Phosphorylated adaptor for RNA export (PHAX), Chlorocebus sabaeus

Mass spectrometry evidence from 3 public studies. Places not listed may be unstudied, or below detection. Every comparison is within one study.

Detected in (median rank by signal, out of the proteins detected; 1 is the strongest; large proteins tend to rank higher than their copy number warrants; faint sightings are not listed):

- Vero E6 cells | no. 2000 of 5100 (2 studies)
- Vero E6 cells (Chlorocebus sabaeus with Severe acute respiratory syndrome coronavirus 2) | no. 2200 of 5200 (2 studies, 1900 to 2600)
- COS-7 cells | no. 3000 of 7900 (1 study)